**LOC100499955 Transcription factor Pur-alpha 1, Glycine max [I1KMC5]**

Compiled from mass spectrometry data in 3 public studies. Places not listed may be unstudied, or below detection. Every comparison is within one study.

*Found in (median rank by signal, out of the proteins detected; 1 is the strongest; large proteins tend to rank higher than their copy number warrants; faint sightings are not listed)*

leaf | rank 1500 of 7200 (1 study)
alternative protein food | rank 2800 of 4300 (1 study)
root | rank 3900 of 5500 (1 study)